== Proteins of tape-stripped stratum corneum from normal human skin ==

Adhesive tape was pressed onto the skin and peeled off to collect the stratum corneum, the outermost layer of the epidermis made of dead, flattened keratinocytes (corneocytes). This sample comes from normal-appearing skin of a person with actinic keratosis, a precancerous lesion caused by chronic sun exposure. Tape stripping is being evaluated as a non-invasive alternative to biopsy for studying skin proteins.

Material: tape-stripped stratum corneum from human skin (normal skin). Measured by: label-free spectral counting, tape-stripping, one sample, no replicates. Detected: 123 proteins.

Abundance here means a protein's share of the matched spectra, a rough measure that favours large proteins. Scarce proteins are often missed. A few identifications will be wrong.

symbol,protein name,abundance (%)
FLG,Filaggrin,5.8
KRT2,"Keratin, type II cytoskeletal 2 epidermal",4.9
KRT10,"Keratin, type I cytoskeletal 10",3.3
SBSN,Suprabasin,3.1
KRT1,"Keratin, type II cytoskeletal 1",3
FLG2,Filaggrin-2,2.7
DSP,Desmoplakin,2.4
DSG1,Desmoglein-1,2.3
TGM3,Protein-glutamine gamma-glutamyltransferase E,2.2
DSC1,Desmocollin-1,2.2
VCL,Vinculin,1.7
SERPINA12,Serpin A12,1.7
CASP14,Caspase-14,1.7
ANXA2,Annexin A2,1.6
UBA52,Ubiquitin-ribosomal protein eL40 fusion protein,1.4
CSTA,Cystatin-A,1.4
GSN,Gelsolin,1.3
GAPDH,Glyceraldehyde-3-phosphate dehydrogenase,1.2
DSC3,Desmocollin-3,1.2
AZGP1,Zinc-alpha-2-glycoprotein,1.2
SPINK5,Serine protease inhibitor Kazal-type 5,1.1
CAT,Catalase,1
ARG1,Arginase-1,1
KRT5,"Keratin, type II cytoskeletal 5",1
ENO1,Alpha-enolase,0.88
A2ML1,Alpha-2-macroglobulin-like protein 1,0.8
DCD,Dermcidin,0.8
GGCT,Gamma-glutamylcyclotransferase,0.8
KRT14,"Keratin, type I cytoskeletal 14",0.8
CTSD,Cathepsin D,0.72
FLNB,Filamin-B,0.72
SERPINB7,Serpin B7,0.72
CALML5,Calmodulin-like protein 5,0.72
KRT6A,"Keratin, type II cytoskeletal 6A",0.72
CTSV,Cathepsin L2,0.64
LMNA,Prelamin-A/C,0.64
CHI3L1,Chitinase-3-like protein 1,0.64
KLK5,Kallikrein-5,0.64
PARK7,Parkinson disease protein 7,0.64
ACTB,"Actin, cytoplasmic 1",0.56
P0DOX5,Immunoglobulin gamma-1 heavy chain,0.56
MYH9,Myosin-9,0.56
S100A7,Protein S100-A7,0.56
TPI1,Triosephosphate isomerase,0.56
DMKN,Dermokine,0.56
TXN,Thioredoxin,0.48
GGH,Gamma-glutamyl hydrolase,0.48
CPA4,Carboxypeptidase A4,0.48
TALDO1,Transaldolase,0.48
GLRX,Glutaredoxin-1,0.48
PSAPL1,Proactivator polypeptide-like 1,0.48
SERPINB12,Serpin B12,0.48
S100A9,Protein S100-A9,0.48
PRDX1,Peroxiredoxin-1,0.48
FABP5,Fatty acid-binding protein 5,0.48
CST6,Cystatin-M,0.48
SERPINB3,Serpin B3,0.48
FLNA,Filamin-A,0.48
CDSN,Corneodesmosin,0.48
PIGR,Polymeric immunoglobulin receptor,0.4
HEXB,Beta-hexosaminidase subunit beta,0.4
SERPINB8,Serpin B8,0.4
KLK7,Kallikrein-7,0.4
QSOX1,Sulfhydryl oxidase 1,0.4
S100A8,Protein S100-A8,0.4
RNASE7,Ribonuclease 7,0.4
PSMA7,Proteasome subunit alpha type-7,0.4
TPM3,Tropomyosin alpha-3 chain,0.4
PEBP1,Phosphatidylethanolamine-binding protein 1,0.4
MDH2,"Malate dehydrogenase, mitochondrial",0.4
HSPA5,Endoplasmic reticulum chaperone BiP,0.4
GSDMA,Gasdermin-A,0.4
PKM,Pyruvate kinase PKM,0.4
CTSH,Pro-cathepsin H,0.4
HSPB1,Heat shock protein beta-1,0.4
SOD1,Superoxide dismutase [Cu-Zn],0.32
PSAP,Prosaposin,0.32
PSMB1,Proteasome subunit beta type-1,0.32
GDA,Guanine deaminase,0.32
NEU2,Sialidase-2,0.32
EEF2,Elongation factor 2,0.32
HSPA2,Heat shock-related 70 kDa protein 2,0.32
PSMA5,Proteasome subunit alpha type-5,0.32
CALML3,Calmodulin-like protein 3,0.32
CALM1,Calmodulin-1,0.32
PLEC,Plectin,0.32
PIP,Prolactin-inducible protein,0.32
LYPD3,Ly6/PLAUR domain-containing protein 3,0.32
IL1RN,Interleukin-1 receptor antagonist protein,0.32
APOD,Apolipoprotein D,0.32
NUDT5,ADP-sugar pyrophosphatase,0.24
CTSB,Cathepsin B,0.24
H2BC26,Histone H2B type 3-B,0.24
ALDH7A1,Alpha-aminoadipic semialdehyde dehydrogenase,0.24
LY6D,Lymphocyte antigen 6D,0.24
DPP7,Dipeptidyl peptidase 2,0.24
HSPE1,"10 kDa heat shock protein, mitochondrial",0.24
PLBD2,Putative phospholipase B-like 2,0.24
C11orf54,Ester hydrolase C11orf54,0.24
ANXA1,Annexin A1,0.24
SLPI,Antileukoproteinase,0.24
PI3,Elafin,0.24
GPLD1,Phosphatidylinositol-glycan-specific phospholipase D,0.24
SLURP2,Secreted Ly-6/uPAR domain-containing protein 2,0.24
PAFAH1B1,Platelet-activating factor acetylhydrolase IB subunit beta,0.24
PSMB5,Proteasome subunit beta type-5,0.24
KLK10,Kallikrein-10,0.24
KLK8,Kallikrein-8,0.24
HRNR,Hornerin,0.24
ASAH1,Acid ceramidase,0.24
LGALS7,Galectin-7,0.24
PSMB6,Proteasome subunit beta type-6,0.24
GM2A,Ganglioside GM2 activator,0.24
CTSC,Dipeptidyl peptidase 1,0.24
NPEPPS,Puromycin-sensitive aminopeptidase,0.24
IL36G,Interleukin-36 gamma,0.24
H4C1,Histone H4,0.24
NPC2,NPC intracellular cholesterol transporter 2,0.24
CAPN1,Calpain-1 catalytic subunit,0.24
IDH1,Isocitrate dehydrogenase [NADP] cytoplasmic,0.24
KRT16,"Keratin, type I cytoskeletal 16",0.24
GSS,Glutathione synthetase,0.24
LCN2,Neutrophil gelatinase-associated lipocalin,0.24

Proteins of terminal keratinocyte differentiation lead the list: filaggrin and filaggrin-2, the suprabasal keratins 1, 2 and 10, transglutaminase 3 and caspase-14, together with the corneodesmosome components desmoglein-1, desmocollin-1 and desmoplakin. The proteases and inhibitors that control shedding of corneocytes are also present, including kallikrein-5, SPINK5 (LEKTI) and serpin A12. Dermcidin and zinc-alpha-2-glycoprotein are sweat proteins, which reflects material from the skin surface as well as the corneocytes themselves. Values are each protein's share of the sample's spectra, not absolute amounts, and all come from a single individual.